Title: Proteins of synaptosomes from human substantia nigra pars compacta in brains without neuropathology [1-263 of 1054]

Synaptosomes are sealed, pinched-off nerve terminals that keep their synaptic vesicles, presynaptic membrane and mitochondria. Here they were purified by Percoll density gradient centrifugation from substantia nigra pars compacta, dissected from frozen postmortem midbrain of people who died without neuropathology. The substantia nigra pars compacta holds the dopaminergic neurons that degenerate in Parkinson's disease and receives many incoming nerve terminals.

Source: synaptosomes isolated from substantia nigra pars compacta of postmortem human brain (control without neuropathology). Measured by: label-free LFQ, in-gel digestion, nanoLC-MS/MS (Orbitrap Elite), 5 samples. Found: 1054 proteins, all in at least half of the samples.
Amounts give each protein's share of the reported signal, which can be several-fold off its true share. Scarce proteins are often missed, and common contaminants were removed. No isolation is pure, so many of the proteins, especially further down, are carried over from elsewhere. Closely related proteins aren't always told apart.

rank,gene,description,share (%),found in
1,ATP5F1B,"ATP synthase F(1) complex subunit beta, mitochondrial",4.7,5/5
2,ATP5F1A,"ATP synthase F(1) complex subunit alpha, mitochondrial",4.5,5/5
3,GLUD1/GLUD2,"Glutamate dehydrogenase 1, mitochondrial",3.9,5/5
4,VDAC2,Non-selective voltage-gated ion channel VDAC2,2.4,5/5
5,ACTB/ACTG1,"Actin, cytoplasmic 1",2,5/5
6,HSPD1,"60 kDa heat shock protein, mitochondrial",1.4,5/5
7,SYNJ1,Synaptojanin-1,1.4,5/5
8,COX4I1,"Cytochrome c oxidase subunit 4 isoform 1, mitochondrial",1.2,5/5
9,MAOB,Amine oxidase [flavin-containing] B,1.2,5/5
10,SLC25A4,ADP/ATP translocase 1,1.2,5/5
11,MBP,Myelin basic protein,1.2,5/5
12,ACO2,"Aconitate hydratase, mitochondrial",1.1,5/5
13,HADHB,"Trifunctional enzyme subunit beta, mitochondrial",1.1,5/5
14,ATP5PO,"ATP synthase peripheral stalk subunit OSCP, mitochondrial",1.1,5/5
15,MT-CO2,Cytochrome c oxidase subunit 2,1,5/5
16,MDH2,"Malate dehydrogenase, mitochondrial",0.95,5/5
17,SLC25A5,ADP/ATP translocase 2,0.87,5/5
18,VDAC1,Non-selective voltage-gated ion channel VDAC1,0.85,5/5
19,ALDH2,"Aldehyde dehydrogenase, mitochondrial",0.83,5/5
20,UQCRC1,"Cytochrome b-c1 complex subunit 1, mitochondrial",0.78,5/5
21,HADHA,"Trifunctional enzyme subunit alpha, mitochondrial",0.76,5/5
22,HSPA9,"Stress-70 protein, mitochondrial",0.74,5/5
23,GOT2,"Aspartate aminotransferase, mitochondrial",0.73,5/5
24,HK1,Hexokinase-1,0.7,5/5
25,CKB,Creatine kinase B-type,0.7,5/5
26,CS,"Citrate synthase, mitochondrial",0.63,5/5
27,TUBB4A,Tubulin beta-4A chain,0.59,5/5
28,ALDH6A1,"Methylmalonate-semialdehyde/malonate-semialdehyde dehydrogenase [acylating], mitochondrial",0.55,5/5
29,UQCRFS1/UQCRFS1P1,"Cytochrome b-c1 complex subunit Rieske, mitochondrial",0.55,5/5
30,STXBP1,Syntaxin-binding protein 1,0.54,5/5
31,SLC25A3,Solute carrier family 25 member 3,0.5,5/5
32,TUFM,"Elongation factor Tu, mitochondrial",0.5,5/5
33,CNP,"2',3'-cyclic-nucleotide 3'-phosphodiesterase",0.49,5/5
34,NDUFS1,"NADH-ubiquinone oxidoreductase 75 kDa subunit, mitochondrial",0.49,5/5
35,IDH2,"Isocitrate dehydrogenase [NADP], mitochondrial",0.49,5/5
36,ABAT,"4-aminobutyrate aminotransferase, mitochondrial",0.47,5/5
37,SFXN3,Sideroflexin-3,0.45,5/5
38,IDH3A,"Isocitrate dehydrogenase [NAD] subunit alpha, mitochondrial",0.45,5/5
39,SFXN1,Sideroflexin-1,0.45,5/5
40,NDUFA9,"NADH dehydrogenase [ubiquinone] 1 alpha subcomplex subunit 9, mitochondrial",0.45,5/5
41,ALDOA,Fructose-bisphosphate aldolase A,0.44,5/5
42,DLD,"Dihydrolipoyl dehydrogenase, mitochondrial",0.44,5/5
43,IMMT,MICOS complex subunit MIC60,0.44,5/5
44,PHB2,Prohibitin-2,0.44,5/5
45,ATP5PB,"ATP synthase peripheral stalk subunit b, mitochondrial",0.43,5/5
46,ATP5F1C,"ATP synthase F(1) complex subunit gamma, mitochondrial",0.43,5/5
47,COX5B,"Cytochrome c oxidase subunit 5B, mitochondrial",0.42,5/5
48,SLC25A12,"Electrogenic aspartate/glutamate antiporter SLC25A12, mitochondrial",0.42,5/5
49,DPYSL2,Dihydropyrimidinase-related protein 2,0.42,5/5
50,NNT,"NAD(P) transhydrogenase, mitochondrial",0.42,5/5
51,PKM,Pyruvate kinase PKM,0.42,5/5
52,DLAT,"Dihydrolipoyllysine-residue acetyltransferase component of pyruvate dehydrogenase complex, mitochondrial",0.42,5/5
53,PDHA1,"Pyruvate dehydrogenase E1 component subunit alpha, somatic form, mitochondrial",0.42,5/5
54,ATP5ME,"ATP synthase F(0) complex subunit e, mitochondrial",0.4,5/5
55,PC,"Pyruvate carboxylase, mitochondrial",0.4,5/5
56,CKMT1A,"Creatine kinase U-type, mitochondrial",0.4,5/5
57,GLS,"Glutaminase kidney isoform, mitochondrial",0.4,5/5
58,SLC25A11,Mitochondrial 2-oxoglutarate/malate carrier protein,0.4,5/5
59,PDHB,"Pyruvate dehydrogenase E1 component subunit beta, mitochondrial",0.4,5/5
60,PHB1,Prohibitin 1,0.39,5/5
61,COX6C,Cytochrome c oxidase subunit 6C,0.39,5/5
62,NDUFV1,"NADH dehydrogenase [ubiquinone] flavoprotein 1, mitochondrial",0.39,5/5
63,ALDH4A1,"Delta-1-pyrroline-5-carboxylate dehydrogenase, mitochondrial",0.38,5/5
64,CRYM,Ketimine reductase mu-crystallin,0.38,5/5
65,SUCLA2,"Succinate--CoA ligase [ADP-forming] subunit beta, mitochondrial",0.38,5/5
66,GNAO1,Guanine nucleotide-binding protein G(o) subunit alpha,0.37,5/5
67,SYP,Synaptophysin,0.37,5/5
68,PRDX5,"Peroxiredoxin-5, mitochondrial",0.36,5/5
69,SDHA,"Succinate dehydrogenase [ubiquinone] flavoprotein subunit, mitochondrial",0.36,5/5
70,MAOA,Amine oxidase [flavin-containing] A,0.36,5/5
71,SOD2,"Superoxide dismutase [Mn], mitochondrial",0.33,5/5
72,TUBA4A,Tubulin alpha-4A chain,0.33,5/5
73,UQCRC2,"Cytochrome b-c1 complex subunit 2, mitochondrial",0.32,5/5
74,MGST3,"Glutathione S-transferase 3, mitochondrial",0.32,5/5
75,NIPSNAP1,Protein NipSnap homolog 1,0.31,5/5
76,CRYAB,Alpha-crystallin B chain,0.31,5/5
77,SDHB,"Succinate dehydrogenase [ubiquinone] iron-sulfur subunit, mitochondrial",0.31,5/5
78,OXCT1,"Succinyl-CoA:3-ketoacid coenzyme A transferase 1, mitochondrial",0.3,5/5
79,ANXA5,Annexin A5,0.3,5/5
80,ALDH5A1,"Succinate-semialdehyde dehydrogenase, mitochondrial",0.29,5/5
81,NIPSNAP2,Protein NipSnap homolog 2,0.28,5/5
82,NDUFB10,NADH dehydrogenase [ubiquinone] 1 beta subcomplex subunit 10,0.28,5/5
83,PRDX3,"Thioredoxin-dependent peroxide reductase, mitochondrial",0.27,5/5
84,NDUFB3,NADH dehydrogenase [ubiquinone] 1 beta subcomplex subunit 3,0.26,5/5
85,ATP1B1,Sodium/potassium-transporting ATPase subunit beta-1,0.26,5/5
86,UCHL1,Ubiquitin carboxyl-terminal hydrolase isozyme L1,0.26,5/5
87,NDUFA10,"NADH dehydrogenase [ubiquinone] 1 alpha subcomplex subunit 10, mitochondrial",0.26,5/5
88,ATP5MK,"ATP synthase F(0) complex subunit k, mitochondrial",0.26,4/5
89,CYB5R3,NADH-cytochrome b5 reductase 3,0.25,5/5
90,ACAT1,"Acetyl-CoA acetyltransferase, mitochondrial",0.25,5/5
91,ETFDH,"Electron transfer flavoprotein-ubiquinone oxidoreductase, mitochondrial",0.25,5/5
92,DLST,"Dihydrolipoyllysine-residue succinyltransferase component of 2-oxoglutarate dehydrogenase complex, mitochondrial",0.25,5/5
93,FH,"Fumarate hydratase, mitochondrial",0.25,5/5
94,NDUFS3,"NADH dehydrogenase [ubiquinone] iron-sulfur protein 3, mitochondrial",0.25,5/5
95,GFAP,Glial fibrillary acidic protein,0.24,5/5
96,CYC1,"Cytochrome c1, heme protein, mitochondrial",0.24,5/5
97,ATP5MG,"ATP synthase F(0) complex subunit g, mitochondrial",0.24,5/5
98,NDUFS2,"NADH dehydrogenase [ubiquinone] iron-sulfur protein 2, mitochondrial",0.23,5/5
99,ATP1A3,Sodium/potassium-transporting ATPase subunit alpha-3,0.22,5/5
100,VAMP2/VAMP3,Vesicle-associated membrane protein 2,0.22,5/5
101,YWHAE,14-3-3 protein epsilon,0.22,5/5
102,NDUFA13,NADH dehydrogenase [ubiquinone] 1 alpha subcomplex subunit 13,0.22,5/5
103,ATP8A1,Phospholipid-transporting ATPase IA,0.22,5/5
104,PSAP,Prosaposin,0.21,5/5
105,SFXN5,Sideroflexin-5,0.21,5/5
106,ATP5PD,"ATP synthase peripheral stalk subunit d, mitochondrial",0.21,5/5
107,GAPDH,Glyceraldehyde-3-phosphate dehydrogenase,0.21,5/5
108,LDHB,L-lactate dehydrogenase B chain,0.21,5/5
109,NDUFS8,"NADH dehydrogenase [ubiquinone] iron-sulfur protein 8, mitochondrial",0.21,5/5
110,GPD2,"Glycerol-3-phosphate dehydrogenase, mitochondrial",0.2,5/5
111,MTCH2,Mitochondrial carrier homolog 2,0.2,5/5
112,CTSD,Cathepsin D,0.2,5/5
113,ENO1,Alpha-enolase,0.2,5/5
114,GDAP1,Ganglioside-induced differentiation-associated protein 1,0.19,5/5
115,ALDH7A1,Alpha-aminoadipic semialdehyde dehydrogenase,0.19,5/5
116,STX1B,Syntaxin-1B,0.19,5/5
117,COX7A2L,"Cytochrome c oxidase subunit 7A2-like, mitochondrial",0.19,4/5
118,SYN1,Synapsin-1,0.18,5/5
119,NDUFB4,NADH dehydrogenase [ubiquinone] 1 beta subcomplex subunit 4,0.18,5/5
120,NDUFS4,"NADH dehydrogenase [ubiquinone] iron-sulfur protein 4, mitochondrial",0.17,5/5
121,GATD3,"Glutamine amidotransferase-like class 1 domain-containing protein 3, mitochondrial",0.17,5/5
122,IDH3B,"Isocitrate dehydrogenase [NAD] subunit beta, mitochondrial",0.17,5/5
123,ATP6V0A1,V-type proton ATPase 116 kDa subunit a 1,0.17,5/5
124,MDH1,"Malate dehydrogenase, cytoplasmic",0.17,5/5
125,DECR1,"2,4-dienoyl-CoA reductase [(3E)-enoyl-CoA-producing], mitochondrial",0.17,5/5
126,QDPR,Dihydropteridine reductase,0.17,5/5
127,SCCPDH,Saccharopine dehydrogenase-like oxidoreductase,0.16,5/5
128,NDUFS7,"NADH dehydrogenase [ubiquinone] iron-sulfur protein 7, mitochondrial",0.16,5/5
129,LETM1,Mitochondrial proton/calcium exchanger protein,0.16,5/5
130,SUCLG1,"Succinate--CoA ligase [ADP/GDP-forming] subunit alpha, mitochondrial",0.16,5/5
131,HSP90AA1,Heat shock protein HSP 90-alpha,0.16,5/5
132,TOMM70,Mitochondrial import receptor subunit TOM70,0.16,5/5
133,MCCC1,"Methylcrotonoyl-CoA carboxylase subunit alpha, mitochondrial",0.15,5/5
134,AIFM1,"Apoptosis-inducing factor 1, mitochondrial",0.15,5/5
135,AK4,"Adenylate kinase 4, mitochondrial",0.15,5/5
136,CHCHD3,MICOS complex subunit MIC19,0.15,5/5
137,PEBP1,Phosphatidylethanolamine-binding protein 1,0.15,5/5
138,ATP1A1,Sodium/potassium-transporting ATPase subunit alpha-1,0.15,5/5
139,ATP5MF,"ATP synthase F(0) complex subunit f, mitochondrial",0.15,5/5
140,CISD1,CDGSH iron-sulfur domain-containing protein 1,0.14,5/5
141,CYB5R1,NADH-cytochrome b5 reductase 1,0.14,5/5
142,PRDX1,Peroxiredoxin-1,0.14,5/5
143,ASAH1,Acid ceramidase,0.14,5/5
144,HSPA8,Heat shock cognate 71 kDa protein,0.14,5/5
145,NDUFV2,"NADH dehydrogenase [ubiquinone] flavoprotein 2, mitochondrial",0.14,5/5
146,NSF,Vesicle-fusing ATPase,0.14,5/5
147,ATP6V0D1,V-type proton ATPase subunit d 1,0.14,5/5
148,ACOT13,Acyl-coenzyme A thioesterase 13,0.14,5/5
149,ME3,"NADP-dependent malic enzyme, mitochondrial",0.14,5/5
150,ATP5F1D,"ATP synthase F(1) complex subunit delta, mitochondrial",0.14,5/5
151,ATP1A2,Sodium/potassium-transporting ATPase subunit alpha-2,0.14,5/5
152,LONP1,"Lon protease homolog, mitochondrial",0.14,5/5
153,ETFB,Electron transfer flavoprotein subunit beta,0.14,5/5
154,ATP6V1B2,"V-type proton ATPase subunit B, brain isoform",0.14,5/5
155,FAM162A,Protein FAM162A,0.14,5/5
156,EEF1A1/EEF1A1P5,Elongation factor 1-alpha 1,0.14,5/5
157,CRAT,Carnitine O-acetyltransferase,0.13,5/5
158,SPTBN1,"Spectrin beta chain, non-erythrocytic 1",0.13,5/5
159,ALDOC,Fructose-bisphosphate aldolase C,0.13,5/5
160,ACADVL,"Very long-chain specific acyl-CoA dehydrogenase, mitochondrial",0.13,5/5
161,ACAA2,"3-ketoacyl-CoA thiolase, mitochondrial",0.13,5/5
162,ECHS1,"Enoyl-CoA hydratase, mitochondrial",0.13,5/5
163,UQCRQ,Cytochrome b-c1 complex subunit 8,0.13,5/5
164,HSP90AB1,Heat shock protein HSP 90-beta,0.13,5/5
165,NDUFB9,NADH dehydrogenase [ubiquinone] 1 beta subcomplex subunit 9,0.12,5/5
166,ECH1,"Delta(3,5)-Delta(2,4)-dienoyl-CoA isomerase, mitochondrial",0.12,5/5
167,DCXR,L-xylulose reductase,0.12,5/5
168,VDAC3,Non-selective voltage-gated ion channel VDAC3,0.12,4/5
169,VAT1,Synaptic vesicle membrane protein VAT-1 homolog,0.12,5/5
170,OPA1,"Dynamin-like GTPase OPA1, mitochondrial",0.12,5/5
171,NDUFB8,"NADH dehydrogenase [ubiquinone] 1 beta subcomplex subunit 8, mitochondrial",0.12,5/5
172,TUBB,Tubulin beta chain,0.12,5/5
173,FTL,Ferritin light chain,0.12,5/5
174,HSD17B10,3-hydroxyacyl-CoA dehydrogenase type-2,0.12,5/5
175,CARS2,"Probable cysteine--tRNA ligase, mitochondrial",0.12,4/5
176,HSPE1,"10 kDa heat shock protein, mitochondrial",0.12,5/5
177,AFG3L2,Mitochondrial inner membrane m-AAA protease component AFG3L2,0.12,5/5
178,SLC25A1,"Tricarboxylate transport protein, mitochondrial",0.11,5/5
179,NDUFC2,NADH dehydrogenase [ubiquinone] 1 subunit C2,0.11,5/5
180,APOO,MICOS complex subunit MIC26,0.11,5/5
181,C1QBP,"Complement component 1 Q subcomponent-binding protein, mitochondrial",0.11,5/5
182,TRAP1,"Heat shock protein 75 kDa, mitochondrial",0.11,5/5
183,AP2B1,AP-2 complex subunit beta,0.11,5/5
184,OAT,"Ornithine aminotransferase, mitochondrial",0.11,5/5
185,NDUFA6,NADH dehydrogenase [ubiquinone] 1 alpha subcomplex subunit 6,0.11,5/5
186,IGHG1,Immunoglobulin heavy constant gamma 1,0.11,5/5
187,RTN3,Reticulon-3,0.11,5/5
188,SLC25A6,ADP/ATP translocase 3,0.11,5/5
189,NDUFS5,NADH dehydrogenase [ubiquinone] iron-sulfur protein 5,0.11,5/5
190,LRPPRC,"Leucine-rich PPR motif-containing protein, mitochondrial",0.11,5/5
191,ALDH9A1,4-trimethylaminobutyraldehyde dehydrogenase,0.11,5/5
192,SAMM50,Sorting and assembly machinery component 50 homolog,0.11,5/5
193,PDHX,"Pyruvate dehydrogenase protein X component, mitochondrial",0.11,5/5
194,SYN2,Synapsin-2,0.11,5/5
195,GDI1,Rab GDP dissociation inhibitor alpha,0.11,5/5
196,OGDH,2-oxoglutarate dehydrogenase complex component E1,0.11,5/5
197,SLC25A13,"Electrogenic aspartate/glutamate antiporter SLC25A13, mitochondrial",0.1,5/5
198,CYCS,Cytochrome c,0.1,5/5
199,AUH,"Methylglutaconyl-CoA hydratase, mitochondrial",0.1,5/5
200,DGLUCY,"D-glutamate cyclase, mitochondrial",0.1,3/5
201,CLTC,Clathrin heavy chain 1,0.1,5/5
202,CANX,Calnexin,0.1,5/5
203,UQCR10,Cytochrome b-c1 complex subunit 9,0.1,5/5
204,GAP43,Neuromodulin,0.1,5/5
205,HBA1,Hemoglobin subunit alpha,0.099,4/5
206,GPI,Glucose-6-phosphate isomerase,0.098,5/5
207,DDAH1,"N(G),N(G)-dimethylarginine dimethylaminohydrolase 1",0.097,5/5
208,SPTAN1,"Spectrin alpha chain, non-erythrocytic 1",0.097,5/5
209,TPPP,Tubulin polymerization-promoting protein,0.094,5/5
210,NCAM1,Neural cell adhesion molecule 1,0.092,5/5
211,DNM2,Dynamin-2,0.091,5/5
212,PHGDH,D-3-phosphoglycerate dehydrogenase,0.09,5/5
213,CRYZ,Quinone oxidoreductase,0.089,5/5
214,MT-CO1,Cytochrome c oxidase subunit 1,0.089,4/5
215,AK3,"GTP:AMP phosphotransferase AK3, mitochondrial",0.088,5/5
216,ENO2,Gamma-enolase,0.087,5/5
217,SUCLG2,"Succinate--CoA ligase [GDP-forming] subunit beta, mitochondrial",0.087,5/5
218,MARCKS,Myristoylated alanine-rich C-kinase substrate,0.087,5/5
219,NDUFA12,NADH dehydrogenase [ubiquinone] 1 alpha subcomplex subunit 12,0.086,5/5
220,NDRG2,Protein NDRG2,0.086,5/5
221,OGDHL,"2-oxoglutarate dehydrogenase-like, mitochondrial",0.086,5/5
222,ME2,"NAD-dependent malic enzyme, mitochondrial",0.085,5/5
223,NDUFA7,NADH dehydrogenase [ubiquinone] 1 alpha subcomplex subunit 7,0.085,5/5
224,CBR1,Carbonyl reductase [NADPH] 1,0.084,5/5
225,ATP6V1A,V-type proton ATPase catalytic subunit A,0.083,5/5
226,IVD,"Isovaleryl-CoA dehydrogenase, mitochondrial",0.083,5/5
227,CPT1A,"Carnitine O-palmitoyltransferase 1, liver isoform",0.083,5/5
228,MAP1B,Microtubule-associated protein 1B,0.082,5/5
229,PRDX6,Peroxiredoxin-6,0.081,5/5
230,PDIA3,Protein disulfide-isomerase A3,0.081,5/5
231,IDH3G,"Isocitrate dehydrogenase [NAD] subunit gamma, mitochondrial",0.08,5/5
232,STOML2,"Stomatin-like protein 2, mitochondrial",0.08,5/5
233,PRXL2A,Peroxiredoxin-like 2A,0.079,5/5
234,APOOL,MICOS complex subunit MIC27,0.079,5/5
235,HSPA12A,Heat shock 70 kDa protein 12A,0.078,5/5
236,PRODH,"Proline dehydrogenase 1, mitochondrial",0.078,5/5
237,MTCH1,Mitochondrial carrier homolog 1,0.077,5/5
238,BASP1,Brain acid soluble protein 1,0.077,5/5
239,GOT1,"Aspartate aminotransferase, cytoplasmic",0.075,5/5
240,SLC25A18,Mitochondrial glutamate carrier 2,0.075,5/5
241,ETFA,"Electron transfer flavoprotein subunit alpha, mitochondrial",0.074,5/5
242,FTH1,Ferritin heavy chain,0.074,5/5
243,SEPTIN7,Septin-7,0.074,5/5
244,CHDH,"Choline dehydrogenase, mitochondrial",0.074,5/5
245,PCCB,"Propionyl-CoA carboxylase beta chain, mitochondrial",0.072,5/5
246,FSCN1,Fascin,0.072,5/5
247,PPP3CA,Protein phosphatase 3 catalytic subunit alpha,0.072,5/5
248,CAMK2A,Calcium/calmodulin-dependent protein kinase type II subunit alpha,0.071,5/5
249,RAB3A,Ras-related protein Rab-3A,0.071,5/5
250,ACADM,"Medium-chain specific acyl-CoA dehydrogenase, mitochondrial",0.07,5/5
251,SYT1,Synaptotagmin-1,0.069,5/5
252,PGK1,Phosphoglycerate kinase 1,0.068,5/5
253,ACSS1,"Acetyl-coenzyme A synthetase 2-like, mitochondrial",0.068,5/5
254,IARS2,"Isoleucine--tRNA ligase, mitochondrial",0.068,5/5
255,PRDX2,Peroxiredoxin-2,0.068,5/5
256,LDHA,L-lactate dehydrogenase A chain,0.068,5/5
257,PARK7,Parkinson disease protein 7,0.068,5/5
258,TMEM65,Transmembrane protein 65,0.067,5/5
259,PMP2,Myelin P2 protein,0.067,5/5
260,CPT2,"Carnitine O-palmitoyltransferase 2, mitochondrial",0.067,5/5
261,SSBP1,"Single-stranded DNA-binding protein, mitochondrial",0.067,3/5
262,LANCL1,Glutathione S-transferase LANCL1,0.066,5/5
263,COX5A,"Cytochrome c oxidase subunit 5A, mitochondrial",0.066,5/5

Mitochondrial proteins lead the list, including ATP synthase subunits, glutamate dehydrogenase, VDAC channels and citric acid cycle enzymes, which fits the many mitochondria held inside nerve terminals. Presynaptic proteins such as synaptojanin-1 and syntaxin-binding protein 1 appear alongside monoamine oxidase B, which breaks down dopamine. Myelin basic protein and CNP point to myelin carried over into the gradient fraction. Values are each protein's share of the summed protein signal in the sample, not absolute amounts.